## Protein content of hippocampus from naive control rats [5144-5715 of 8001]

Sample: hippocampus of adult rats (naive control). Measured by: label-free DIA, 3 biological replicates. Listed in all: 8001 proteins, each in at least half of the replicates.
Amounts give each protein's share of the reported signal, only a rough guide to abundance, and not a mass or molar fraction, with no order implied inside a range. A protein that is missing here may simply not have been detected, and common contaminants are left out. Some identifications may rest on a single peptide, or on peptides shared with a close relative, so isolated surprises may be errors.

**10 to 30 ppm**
Aaas – Aladin
Abca1 – P-type phospholipid transporter
Abca3 – Phospholipid-transporting ATPase ABCA3
Abcf3 – ATP-binding cassette sub-family F member 3
Abcg3 – Guanylate binding protein family member 6
Abhd17a – Alpha/beta hydrolase domain-containing protein 17A
Acad10
Acbd5 – Acyl-CoA-binding domain-containing protein 5
Acox3 – Peroxisomal acyl-coenzyme A oxidase 3
Adck5 – AarF domain containing kinase 5
Adgrl2 – Adhesion G protein-coupled receptor L2
Adnp – Activity-dependent neuroprotector homeobox protein
Adra1a – Alpha-1A adrenergic receptor
Afmid – Kynurenine formamidase
Ago3 – Argonaute RISC catalytic component 3
Ahsg – Alpha-2-HS-glycoprotein
Ajap1 – Adherens junction-associated protein 1
Akap17a – LOC288526 protein
Akt2 – RAC-beta serine/threonine-protein kinase
Alg1 – Chitobiosyldiphosphodolichol beta-mannosyltransferase
Alg10b – Dol-P-Glc:Glc(2)Man(9)GlcNAc(2)-PP-Dol alpha-1,2-glucosyltransferase
Alg5 – Dolichyl-phosphate beta-glucosyltransferase
Als2 – Alsin
Ankib1 – Ankyrin repeat and IBR domain-containing protein 1
Ankrd40 – Ankrd40 protein
Anks1a – Ankyrin repeat and sterile alpha motif domain containing 1A
Ano8 – Anoctamin
Ap1ar – Adaptor-related protein complex 1 associated regulatory protein
Apc2 – Adenomatous polyposis coli protein 2
Arb2a – ARB2 cotranscriptional regulator A
Arhgap33 – Rho GTPase-activating protein 33
Arhgef1 – Rho guanine nucleotide exchange factor 1
Arhgef40 – Rho guanine nucleotide exchange factor 40
Ark2n
Arl10 – ADP-ribosylation factor like GTPase 10
Armc8
Asb6 – RCG45481, isoform CRA_a
Ash2l – ASH2 like histone lysine methyltransferase complex subunit
Asph – Aspartyl/asparaginyl beta-hydroxylase
Atpaf2 – ATP synthase mitochondrial F1 complex assembly factor 2
Atrx – Transcriptional regulator ATRX
Atxn7l3b
B1WC88 – UPF0729 protein C18orf32 homolog
B3glct – Beta-1,3-glucosyltransferase
B4gat1 – Beta-1,4-glucuronyltransferase 1
Bbs4 – BBSome complex member BBS4
Bdnf – Neurotrophic factor BDNF precursor form
Bin2 – Bridging integrator 2
Bloc1s4 – Cappuccino homolog (Mouse)
Borcs8 – Similar to Myocyte-specific enhancer factor 2B, isoform CRA_b
Brinp3 – BMP/retinoic acid-inducible neural-specific protein 3
Bud31 – Protein BUD31 homolog
C13h1orf21 – Similar to human chromosome 1 open reading frame 21
C1h11orf58 – Small acidic protein
C7h12orf75 – Similar to human chromosome 12 open reading frame 75
C9h2orf88 – Small membrane A-kinase anchor protein
Ca14 – Carbonic anhydrase 14
Ca3 – Carbonic anhydrase 3
Cables1 – Cdk5 and Abl enzyme substrate 1
Cabp1 – Calcium-binding protein 1
Cbr1l2 – Carbonyl reductase (NADPH)
Cbr1l3 – Carbonyl reductase (NADPH)
Ccdc141 – Coiled-coil domain-containing protein 141
Ccdc50 – Coiled-coil domain-containing protein 50
Ccdc85a – Coiled-coil domain containing 85A
Ccdc9 – Coiled-coil domain containing 9
Ccdc97 – Similar to DNA segment, Chr 7, ERATO Doi 462, expressed (Predicted)
Cd180 – CD180 antigen
Cd2ap – CD2-associated protein
Cd2bp2 – CD2 antigen cytoplasmic tail-binding protein 2
Cd34 – CD34 antigen (Predicted)
Cd48 – CD48 antigen
Cdc23 – Cell division cycle protein 23 homolog
Cdc34 – E2 ubiquitin-conjugating enzyme
Cdc42ep2 – Cdc42 effector protein 2
Cdc73 – Parafibromin
Cdh18 – Cadherin 18
Cdh7 – Cadherin-7
Cemip2 – hyaluronoglucosaminidase
Cfh – Complement factor H
Chat – Choline O-acetyltransferase
Chdh – Choline dehydrogenase, mitochondrial
Cic – Protein capicua homolog
Cisd3 – CDGSH iron sulfur domain 3
Clec16a – C-type lectin domain containing 16A
Clec2l – C-type lectin domain family 2 member L
Clk3 – Dual specificity protein kinase CLK3
Clptm1l – Lipid scramblase CLPTM1L
Cmya5 – Cardiomyopathy-associated protein 5
Cnnm3 – Metal transporter
Cnot4 – CCR4-NOT transcription complex subunit 4
Cntn6 – Contactin-6
Coil – Coilin
Colgalt2 – Glycosyltransferase 25 domain containing 2 (Predicted)
Commd6 – COMM domain-containing protein 6
Coq2 – 4-hydroxybenzoate polyprenyltransferase, mitochondrial
Coq4 – Ubiquinone biosynthesis protein COQ4 homolog, mitochondrial
Cox20 – Cytochrome c oxidase assembly protein COX20, mitochondrial
Cracd – Capping protein inhibiting regulator of actin dynamics
Crhbp – Corticotropin-releasing factor-binding protein
Csdc2 – Cold shock domain-containing protein C2
Csmd1 – CUB and Sushi multiple domains 1
Csrp2 – Cysteine and glycine-rich protein 2
Cstf2t – Cleavage stimulation factor subunit 2, tau variant
Ctnnbl1 – Beta-catenin-like protein 1
Cux1 – Homeobox protein cut-like 1
Cwf19l1 – CWF19-like protein 1
Cyb5r2 – NADH-cytochrome b5 reductase 2
Daam2 – Dishevelled associated activator of morphogenesis 2
Dapk1 – Death-associated protein kinase 1
Dcaf6 – DDB1- and CUL4-associated factor 6
Dcn – Decorin
Dcp1a – 5'-(N(7)-methylguanosine 5'-triphospho)-[mRNA] hydrolase
Dcun1d2 – Defective in cullin neddylation 1 domain containing 2
Dcun1d5 – DCN1-like protein 5
Dda1 – DET1- and DDB1-associated protein 1
Ddo – D-aspartate oxidase
Ddx21 – Nucleolar RNA helicase 2
Ddx39a – ATP-dependent RNA helicase DDX39A
Ddx50 – RNA helicase
Degs1 – Sphingolipid delta(4)-desaturase DES1
Dennd5a – DENN domain-containing protein 5A
Dennd5b – DENN domain containing 5B
Dffa – DNAation factor, alpha subunit
Dgat1 – Diacylglycerol O-acyltransferase 1
Dhrs11 – Dehydrogenase/reductase SDR family member 11
Dnajc15 – DnaJ (Hsp40) homolog, subfamily C, member 15 (Predicted), isoform CRA_a
Dnajc2 – DnaJ homolog subfamily C member 2
Dnajc9 – DnaJ homolog subfamily C member 9
Dnlz – RCG45717, isoform CRA_c
Dohh – Deoxyhypusine hydroxylase
Dpy19l1 – Protein C-mannosyl-transferase DPY19L1
Drp2 – Dystrophin-related protein 2
Dtymk – Thymidylate kinase
Dusp28 – Dual specificity phosphatase 28
Dync2i1 – Dynein 2 intermediate chain 1
Ebp – 3-beta-hydroxysteroid-Delta(8),Delta(7)-isomerase
Eef1akmt1 – EEF1A lysine methyltransferase 1
Efnb2 – Ephrin-B2
Egfr – Receptor protein-tyrosine kinase
Eif1ad – Probable RNA-binding protein EIF1AD
Elapor1 – Endosome-lysosome associated apoptosis and autophagy regulator 1
Elapor2 – Endosome-lysosome associated apoptosis and autophagy regulator family member 2
Elmod2 – RCG51066
ENSRNOG00000069456 – Nicotinamide riboside kinase 1
ENSRNOG00000070725 – Tubulin alpha chain
Entpd5 – Ectonucleoside triphosphate diphosphohydrolase 5
Epb41l4b – Erythrocyte membrane protein band 4.1 like 4B
Erbin – Erbin
Esam – Endothelial cell-selective adhesion molecule
Eva1a – Eva-1 homolog A, regulator of programmed cell death
Evi5 – Ecotropic viral integration site 5
Exosc4 – Exosome complex component RRP41
Exosc9 – Exosome complex component RRP45
Fads2 – Acyl-CoA 6-desaturase
Faim – Fas apoptotic inhibitory molecule 1
Fam20b – FAM20 C-terminal domain-containing protein
Fam8a1 – RCG44159
Far1 – Fatty acyl-CoA reductase 1
Fbln1 – Fibulin-1
Fbxl17l1
Fcho1 – FCH and mu domain containing endocytic adaptor 1
Fdft1 – Squalene synthase
Fga – Fibrinogen alpha chain
Fgd4 – FYVE, RhoGEF and PH domain-containing protein 4
Fhod3 – Formin homology 2 domain containing 3
Fitm2 – Similar to dJ881L22.2 (Novel protein) (Predicted), isoform CRA_a
Fkbp9 – Peptidyl-prolyl cis-trans isomerase FKBP9
Fkbpl – FK506-binding protein-like
Flrt3 – Leucine-rich repeat transmembrane protein FLRT3
Foxj3 – Forkhead box J3
Foxk2 – Forkhead box K2
Frs3 – Fibroblast growth factor receptor substrate 3
Fuca1 – Tissue alpha-L-fucosidase
Fuca2 – Plasma alpha-L-fucosidase
Gabrd – Gamma-aminobutyric acid receptor subunit delta
Gabrg1 – Gamma-aminobutyric acid receptor subunit gamma-1
Gadd45gip1 – Large ribosomal subunit protein mL64
Galnt16 – Polypeptide N-acetylgalactosaminyltransferase
Gas2l1 – Growth arrest-specific 2 like 1 (Predicted), isoform CRA_b
Gcc2 – GRIP and coiled-coil domain-containing protein 2
Ggh – Gamma-glutamyl hydrolase
Ggt1 – Glutathione hydrolase 1 proenzyme
Gid8 – BWK-1
Git2 – ARF GTPase-activating protein GIT2
Gnrh1 – Progonadoliberin
Gorasp1 – Golgi reassembly-stacking protein 1
Gpld1 – Phosphatidylinositol-glycan-specific phospholipase D
Gprasp1 – G-protein coupled receptor-associated sorting protein 1
Gprasp2 – G protein-coupled receptor associated sorting protein 2
Gpt2 – alanine transaminase
Gramd4 – GRAM domain-containing protein 4
Grb14 – Growth factor receptor-bound protein 14
Grik5 – Glutamate receptor ionotropic, kainate 5
Grk3 – G protein-coupled receptor kinase 3
Gsdmd – Gasdermin D
Gstm4 – Glutathione S-transferase Mu 4
Gtf3c4 – General transcription factor IIIC subunit 4
H4f3 – RCG45259
Hacd2 – Very-long-chain (3R)-3-hydroxyacyl-CoA dehydratase
Hba-a3 – Alpha globin
Hcn3 – Potassium/sodium hyperpolarization-activated cyclic nucleotide-gated channel 3
Hdac3 – Histone deacetylase 3
Herc3 – Hect domain and RLD 3 (Predicted), isoform CRA_b
Hif1an – Hypoxia-inducible factor 1-alpha inhibitor
Hmbs – Porphobilinogen deaminase
Hmg20a – High mobility group protein 20A
Hmgcll1 – 3-hydroxy-3-methylglutaryl-CoA lyase, cytoplasmic
Hmgn5 – High mobility group nucleosome-binding domain-containing protein 5
Hnmt – Histamine N-methyltransferase
Htr2a – 5-hydroxytryptamine receptor 2A
Htra1 – Serine protease HTRA1
Ids – Iduronate 2-sulfatase
Igfbp4 – Insulin-like growth factor-binding protein 4
Ighmbp2 – DNA-binding protein SMUBP-2
Il1rap – Interleukin-1 receptor accessory protein
Ilkap – Integrin-linked kinase-associated serine/threonine phosphatase 2C
Immp2l – Mitochondrial inner membrane protease subunit
Inpp4b – Type II inositol 3,4-bisphosphate 4-phosphatase
Ints10 – Integrator complex subunit 10
Ipo13 – Importin-13
Irs2 – Insulin receptor substrate 2
Itga1 – Integrin alpha-1
Itgam – Integrin subunit alpha D
Iws1 – Protein IWS1 homolog
Jagn1 – Protein jagunal homolog 1
Jak2 – Tyrosine-protein kinase JAK2
Jakmip2 – Janus kinase and microtubule interacting protein 2
Jakmip3 – Janus kinase and microtubule interacting protein 3
Josd2 – Josephin-1
Jph1 – Junctophilin
Kcnt2 – Potassium channel subfamily T member 2
Kdelr1 – ER lumen protein-retaining receptor 1
Klhl9 – Kelch-like 9 (Drosophila)
Lama4 – Laminin subunit alpha-4
Ldah – Lipid droplet-associated hydrolase
Lemd2 – LEM domain containing 2
Lemd3 – Inner nuclear membrane protein Man1
Lias – Lipoyl synthase, mitochondrial
Lig3 – DNA ligase
Limk1 – LIM domain kinase 1
LOC499474 – Similar to osteopetrosis associated transmembrane protein 1, isoform CRA_a
Lonp2 – Lon protease homolog 2, peroxisomal
Lrrc8d – Volume-regulated anion channel subunit LRRC8D
Lsm1 – U6 snRNA-associated Sm-like protein LSm1
Lss – Lanosterol synthase
Luc7l3 – Luc7-like protein
Lyst – Lysosomal trafficking regulator
Lyz1 – Lysozyme C-1
Man2a2 – Alpha-mannosidase
Map2k3 – mitogen-activated protein kinase kinase
Map2k5 – Dual specificity mitogen-activated protein kinase kinase 5
Map3k12 – Mitogen-activated protein kinase kinase kinase 12
Map3k3 – mitogen-activated protein kinase kinase kinase
Map3k4 – Mitogen-activated protein kinase kinase kinase 4
Map3k7 – Mitogen-activated protein kinase kinase kinase 7
Mapk8ip1 – C-Jun-amino-terminal kinase-interacting protein 1
Mcf2l – Guanine nucleotide exchange factor DBS
Mcfd2 – Multiple coagulation factor deficiency protein 2 homolog
Megf8 – Multiple epidermal growth factor-like domains protein 8
Mettl26 – Methyltransferase-like 26
Mfsd10 – Major facilitator superfamily domain-containing protein 10
Mindy1 – Ubiquitin carboxyl-terminal hydrolase MINDY-1
Mlkl – Mixed lineage kinase domain-like protein
Mocs2 – Molybdopterin synthase catalytic subunit
Moxd1 – DBH-like monooxygenase protein 1
Mpped2 – Metallophosphoesterase MPPED2
Mpzl1 – Myelin protein zero-like protein 1
Mrfap1 – MORF4 family-associated protein 1
Mrpl2 – Large ribosomal subunit protein uL2m
Mrpl33 – Large ribosomal subunit protein bL33m
Mrpl40 – Large ribosomal subunit protein mL40
Mrpl41 – Large ribosomal subunit protein mL41
Mrpl44 – Large ribosomal subunit protein mL44
Mrpl48 – Mitochondrial ribosomal protein L48
Mrpl49 – Large ribosomal subunit protein mL49
Mrps24 – RCG35712, isoform CRA_a
Mrps31 – Small ribosomal subunit protein mS31
Mrps9 – Small ribosomal subunit protein uS9m
Msh2 – DNA mismatch repair protein Msh2
Msto1 – Protein misato homolog 1
Mtif2 – Translation initiation factor IF-2, mitochondrial
Mtif3 – Translation initiation factor IF-3, mitochondrial
Mtmr3 – Phosphatidylinositol-3,5-bisphosphate 3-phosphatase MTMR3
Mtpap – Mitochondrial poly(A) polymerase
Mtr – Methionine synthase
Mug1 – Murinoglobulin-1
Myo9a – Unconventional myosin-IXa
Myof – Myoferlin
Mzt2b – Mitotic spindle organizing protein 2B
Naa30 – N-alpha-acetyltransferase 30
Naa38 – N-alpha-acetyltransferase 38, NatC auxiliary subunit
Nacc1 – Nucleus accumbens-associated protein 1
Nanp – N-acylneuraminate-9-phosphatase
Necab3 – Amyloid beta (A4) protein-binding, family A, member 1 binding protein (Predicted), isoform CRA_b
Nectin3 – Nectin-3
Nek9 – Serine/threonine-protein kinase Nek9
Nelfb
Nfib – Nuclear factor 1
Nfyc – Nuclear transcription factor Y subunit gamma
Nhp2 – H/ACA ribonucleoprotein complex subunit 2
Nhsl1 – NHS-like 1
Nhsl3 – NHS like 3
Nipa1 – Non imprinted in Prader-Willi/Angelman syndrome 1 homolog (Human) (Predicted)
Nme7 – Nucleoside diphosphate kinase homolog 7
Nos1ap – Carboxyl-terminal PDZ ligand of neuronal nitric oxide synthase protein
Npepl1 – Aminopeptidase-like 1
Nr2f2 – COUP transcription factor 2
Nrp1 – Neuropilin-1
Nsun2 – tRNA (cytosine(34)-C(5))-methyltransferase
Nsun7 – NOP2/Sun RNA methyltransferase family member 7
Nt5m – 5',3'-nucleotidase, mitochondrial
Ntpcr – Nucleoside-triphosphatase, cancer-related
Nup153 – Nuclear pore complex protein Nup153
Nup188 – Nucleoporin NUP188
Nup210 – Nuclear pore membrane glycoprotein 210
Nup35 – Nucleoporin NUP35
Nup37 – Nucleoporin Nup37
Nup50 – Nuclear pore complex protein Nup50
Nup54 – Nuclear pore complex protein Nup54
Nxn – Nucleoredoxin
Ogfod1 – 2-oxoglutarate and iron-dependent oxygenase domain containing 1
Ogfrl1 – Opioid growth factor receptor-like protein 1
Or1m1 – Olfactory receptor
Osbpl11 – Oxysterol-binding protein
Otof – Otoferlin
Otulin – ubiquitinyl hydrolase 1
Palm3 – Paralemmin 3
Pank2 – pantothenate kinase
Pard3 – Partitioning defective 3 homolog
Patl1 – Protein PAT1 homolog 1
Pbx1 – Pre-B-cell leukemia transcription factor 1
Pcdh17 – Protocadherin 17
Pcdh8 – Protocadherin-8
Pcdhac2 – Cadherin-related neuronal receptor c2
Pck1 – Phosphoenolpyruvate carboxykinase, cytosolic [GTP]
Pcna – Proliferating cell nuclear antigen
Pdcd2l – RCG53787
Pdcl3 – Phosducin-like protein 3
Pde10a – cAMP and cAMP-inhibited cGMP 3',5'-cyclic phosphodiesterase 10A
Pde8b – Phosphodiesterase
Pdf – Peptide deformylase
Pdgfrb – Platelet-derived growth factor receptor beta
Pds5b – Sister chromatid cohesion protein PDS5 homolog B
Pdzd11 – PDZ domain-containing protein 11
Pex5 – Peroxisomal targeting signal 1 receptor
Pex6 – Peroxisomal ATPase PEX6
Pf4 – Platelet factor 4
Pggt1b – Geranylgeranyl transferase type-1 subunit beta
Phactr2 – Phosphatase and actin regulator 2
Phax – Phosphorylated adapter RNA export protein
Pigu – GPI-anchor transamidase component PIGU
Pih1d1 – PIH1 domain-containing protein 1
Pik3c2a – Phosphatidylinositol 4-phosphate 3-kinase C2 domain-containing subunit alpha
Pin4 – Peptidyl-prolyl cis-trans isomerase
Pip5k1b – Phosphatidylinositol 4-phosphate 5-kinase type-1 beta
Pla2g15 – Lysosomal phospholipase A and acyltransferase
Plaat3 – Phospholipase A and acyltransferase 3
Plat – Tissue-type plasminogen activator
Plekhb1 – Pleckstrin homology domain-containing family B member 1
Plin4 – Perilipin 4
Plpp6 – Polyisoprenoid diphosphate/phosphate phosphohydrolase PLPP6
Plppr5 – Phospholipid phosphatase-related protein type 5
Plrg1 – Pleiotropic regulator 1
Plxdc2 – Plexin domain containing 2
Pmvk – Phosphomevalonate kinase
Pnma8a – Uncharacterized protein RGD1310803_predicted
Pofut2 – GDP-fucose protein O-fucosyltransferase 2
Poldip3 – DNA polymerase delta interacting protein 3
Polr2c – DNA-directed RNA polymerase II subunit RPB3
Polr2i – DNA-directed RNA polymerase subunit
Polr2l – DNA-directed RNA polymerases I, II, and III subunit RPABC5
Ppfia1 – PTPRF interacting protein alpha 1
Ppfibp1 – PPFIA binding protein 1
Ppie – Peptidyl-prolyl cis-trans isomerase E
Ppp1r14c – Protein phosphatase 1 regulatory subunit 14C
Ppp1r37 – Protein phosphatase 1 regulatory subunit 37
Ppp1r8 – Nuclear inhibitor of protein phosphatase 1
Ppp4c – Serine/threonine-protein phosphatase 4 catalytic subunit
Prag1 – Inactive tyrosine-protein kinase PRAG1
Prcp – Lysosomal Pro-X carboxypeptidase
Prelid3a – RCG46806, isoform CRA_c
Prkcz – Protein kinase C zeta type
PRP – Proline-rich protein
Prss59 – Trypsin X5, isoform CRA_a
Psen1 – Presenilin-1
Psmb10 – Proteasome subunit beta type-10
Psmb9 – Proteasome subunit beta type-9
Psmd10 – 26S proteasome non-ATPase regulatory subunit 10
Psme3ip1 – NEFA-interacting nuclear protein NIP30
Psmg1 – Proteasome assembly chaperone 1
Psmg3 – RCG42703, isoform CRA_a
Ptar1 – Protein prenyltransferase alpha subunit repeat containing 1, isoform CRA_b
Pter – N-acetyltaurine hydrolase
Ptpn12 – Tyrosine-protein phosphatase non-receptor type 12
Ptpn4 – Tyrosine-protein phosphatase non-receptor type
Ptprc – Receptor-type tyrosine-protein phosphatase C
Ptprk – Receptor-type tyrosine-protein phosphatase kappa
Pum2 – Pumilio RNA-binding family member 2
Pxmp4 – Peroxisomal membrane protein 4
Pxn – Paxillin
Pyroxd2 – Pyridine nucleotide-disulfide oxidoreductase domain-containing protein 2
Qprt – Nicotinate-nucleotide pyrophosphorylase [carboxylating]
Rab27a – Ras-related protein Rab-27A
Rab29 – Ras-related protein Rab-7L1
Rapgef5 – Rap guanine nucleotide exchange factor 5
Rasa2 – Ras GTPase-activating protein 2
Rasgrp2 – RAS guanyl-releasing protein 2
Rbck1 – RanBP-type and C3HC4-type zinc finger-containing protein 1
Rbm22 – Pre-mRNA-splicing factor RBM22
Rbm27 – RNA binding motif protein 27
Rbm5 – RNA-binding protein 5
Rbm6 – RNA binding motif protein 6
Rbms1 – RNA-binding motif, single-stranded-interacting protein 1
rCG_27696 – RCG27696
rCG_34286 – Nucleoside diphosphate kinase
rCG_61888 – RCG61888
Reep6 – Receptor expression-enhancing protein 6
Rell2 – RELT-like protein 2
Reln – Reelin
Rem2 – GTP-binding protein REM 2
Rgma – Repulsive guidance molecule BMP co-receptor a
Rgs10 – Regulator of G-protein signaling 10
Rgs8 – Regulator of G-protein signaling 8
Rims4 – Regulating synaptic membrane exocytosis protein 4
Ripor2 – Rho family-interacting cell polarization regulator 2
Rlig1 – RNA ligase 1
Rmc1 – Regulator of MON1-CCZ1 complex
Rmnd5a
Rnf40 – E3 ubiquitin-protein ligase BRE1B
Rpap3 – RNA polymerase II-associated protein 3
Rpp14 – Ribonuclease P/MRP subunit p14
Rps6ka4 – Ribosomal protein S6 kinase
RT1-Cl – MHC class Ib antigen
Rtf1 – RNA polymerase-associated protein RTF1 homolog
Rufy1 – RUN and FYVE domain-containing protein 1
Samd8 – Sphingomyelin synthase-related protein 1
Samd9 – Sterile alpha motif domain containing 9
Samhd1 – Deoxynucleoside triphosphate triphosphohydrolase SAMHD1
Sart1 – U4/U6.U5 tri-snRNP-associated protein 1
Scaf8 – SR-related and CTD-associated factor 8
Scrn2 – Secernin-2
Sdc3 – Syndecan-3
Sec24d – SEC24 related gene family, member D (S. cerevisiae) (Predicted), isoform CRA_a
Selenow – Selenoprotein W
Sepsecs – O-phosphoseryl-tRNA(Sec) selenium transferase
Serinc3 – Serine incorporator 3
Sf3b4 – Splicing factor 3B subunit 4
Sfr1 – Swi5-dependent recombination DNA repair protein 1 homolog
Sgpp1 – Sphingosine-1-phosphate phosphatase 1
Sh3pxd2a – SH3 and PX domain-containing protein 2A
Shc2 – SHC-transforming protein 2
Shd – SH2 domain-containing adapter protein D
Shisa6 – Shisa family member 6
Sigmar1 – Sigma non-opioid intracellular receptor 1
Sil1 – Nucleotide exchange factor SIL1
Sipa1l2 – Signal-induced proliferation-associated 1-like protein 2
Slc12a4 – Solute carrier family 12 member 4
Slc12a9 – Solute carrier family 12 member 9
Slc1a1 – Excitatory amino acid transporter 3
Slc24a3 – Sodium/potassium/calcium exchanger 3
Slc25a13 – Electrogenic aspartate/glutamate antiporter SLC25A13, mitochondrial
Slc25a14 – Solute carrier family 25 member 14
Slc29a1 – Equilibrative nucleoside transporter 1
Slc31a1 – High affinity copper uptake protein 1
Slc35f1 – Similar to solute carrier family 35, member F1 (Predicted)
Slc8a3 – Sodium/calcium exchanger 3
Slc9a8 – Sodium/hydrogen exchanger 8
Smad2 – Mothers against decapentaplegic homolog 2
Smg1 – Serine/threonine-protein kinase SMG1
Smim10l3 – Similar to RIKEN cDNA 2810453I06, isoform CRA_b
Smim14 – Small integral membrane protein 14
Smpd2 – Sphingomyelin phosphodiesterase 2
Snap23 – Synaptosomal-associated protein 23
Snx11 – RCG34411, isoform CRA_a
Snx14 – Sorting nexin 14
Snx32 – Sorting nexin
Snx7 – Sorting nexin 7
Snx9 – Sorting nexin 9
Sowaha – Sosondowah ankyrin repeat domain family member A
Specc1l – Cytospin-A
Sptlc2 – Serine palmitoyltransferase 2
Sra1 – Steroid receptor RNA activator 1
Srebf2 – Sterol regulatory element-binding protein 2
Srgap1 – SLIT-ROBO Rho GTPase-activating protein 1
Srpra – Signal recognition particle receptor subunit alpha
Ssbp3 – Single-stranded DNA-binding protein 3
Ssbp4 – Single stranded DNA binding protein 4
Ssu72 – RNA polymerase II subunit A C-terminal domain phosphatase SSU72
St8sia3 – ST8 alpha-N-acetyl-neuraminide alpha-2,8-sialyltransferase 3, isoform CRA_a
Stambpl1 – AMSH-like protease
Stat2 – Signal transducer and activator of transcription
Ston2 – Stonin-2
Strip2 – Striatin interacting protein 2
Sugp1 – SURP and G-patch domain-containing protein 1
Sult1a1 – Sulfotransferase 1A1
Sun1 – Sad1 and UNC84 domain containing 1
Supt6h – Transcription elongation factor SPT6
Sytl2_predicted – Synaptotagmin-like 2 (Predicted), isoform CRA_a
Tab1 – TGF-beta activated kinase 1/MAP3K7 binding protein 1
Tatdn1 – Deoxyribonuclease TATDN1
Tbc1d1 – TBC1 domain family member 1
Tbc1d19 – TBC1 domain family, member 19
Tbc1d22a – TBC1 domain family, member 22a
Tbc1d5 – TBC1 domain family member 5
Tbc1d7 – TBC1 domain family member 7
Tceal5 – RCG20041, isoform CRA_a
Tcof1 – Treacle ribosome biogenesis factor 1
Tdrd7 – Tudor domain-containing protein 7
Tecpr2 – Tectonin beta-propeller repeat containing 2
Tfcp2 – Transcription factor CP2
Tgfb3 – Transforming growth factor beta-3 proprotein
Tia1 – Cytotoxic granule associated RNA binding protein TIA1
Timmdc1 – Complex I assembly factor TIMMDC1, mitochondrial
Tmed5 – Transmembrane emp24 domain-containing protein 5
Tmem181 – Transmembrane protein 181
Tmem198 – Transmembrane protein 198
Tmem200a – Transmembrane protein 200A
Tmem222 – Transmembrane protein 222
Tmem254 – Transmembrane protein 254
Tmem47 – Transmembrane protein 47
Tmem68 – Transmembrane protein 68 (Predicted)
Tnfaip8 – Tumor necrosis factor alpha-induced protein 8
Tnrc6b – Trinucleotide repeat containing adaptor 6B
Tom1l1 – TOM1-like protein 1
Tor1aip2 – Torsin-1A-interacting protein 2
Tp53rka – non-specific serine/threonine protein kinase
Trmt1 – tRNA (guanine(26)-N(2))-dimethyltransferase
Tsc22d2 – TSC22 domain family, member 2
Tspan6 – Tetraspanin
Tspan9 – Tetraspanin-9
Tspyl4 – RCG19966
Ttc38 – Tetratricopeptide repeat protein 38
Ttc39b – Tetratricopeptide repeat protein 39B
Ttc5 – Tetratricopeptide repeat protein 5
Ttn – Titin
Tubb1 – Tubulin beta chain
Txndc15 – Thioredoxin domain-containing protein 15
Txnrd3 – thioredoxin-disulfide reductase (NADPH)
Ube2b – Ubiquitin-conjugating enzyme E2 B
Ube2g2 – Ubiquitin-conjugating enzyme E2 G2
Ube3b – Ubiquitin-protein ligase E3B
Ubxn7 – UBX domain-containing protein 7
Ugt8 – 2-hydroxyacylsphingosine 1-beta-galactosyltransferase
Unc5a – Netrin receptor UNC5A
Unc79
Uprt – Uracil phosphoribosyltransferase homolog
Usp19 – Ubiquitin carboxyl-terminal hydrolase 19
Usp54 – Ubiquitin carboxyl-terminal hydrolase 54
Vhl – von Hippel-Lindau disease tumor suppressor
Vps37a – Vacuolar protein sorting-associated protein 37A
Vps37b – Vacuolar protein sorting 37B (Yeast) (Predicted), isoform CRA_b
Vwa5a – von Willebrand factor A domain-containing protein 5A
Vwa5b1 – von Willebrand factor A domain containing 5B1
Vwf – von Willebrand factor
Vxn – Vexin
Wdr5 – WD repeat-containing protein 5
Wdr81 – WD repeat-containing protein 81
Wsb2 – WD repeat and SOCS box-containing protein 2
Wwox – WW domain-containing oxidoreductase
Wwp1 – NEDD4-like E3 ubiquitin-protein ligase WWP1
Xpr1 – Solute carrier family 53 member 1
Xrcc4 – DNA repair protein XRCC4
Xrcc6 – 5'-deoxyribose-5-phosphate lyase Ku70
Yipf4 – Protein YIPF4
Zbtb7a – Zinc finger and BTB domain-containing protein 7A
Zc3h7b – Zinc finger CCCH-type containing 7B
Zfp428 – Zinc finger protein 428
Zfyve28 – Lateral signaling target protein 2 homolog
Zfyve9 – Zinc finger FYVE domain-containing protein
Znfx1 – NFX1-type zinc finger-containing protein 1
Zw10 – Centromere/kinetochore protein zw10 homolog